== amtB Ammonium transporter AmtB, Escherichia coli ==

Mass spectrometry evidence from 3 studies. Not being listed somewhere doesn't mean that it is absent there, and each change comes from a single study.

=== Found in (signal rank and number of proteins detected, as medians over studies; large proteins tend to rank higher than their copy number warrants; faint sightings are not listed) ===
- biofilm [no. 1600 of 2400 (1 study)]

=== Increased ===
- sdsR deletion vs wild type — Escherichia coli K-12 MG1655 cells grown in Gutnick minimal medium and nitrogen-starved for 24 h — 1.3× (n=3)
- 0.05 mM IPTG vs no IPTG, phaB plasmid — engineered E. coli strain MX203 cultures — 1.6× (n=3)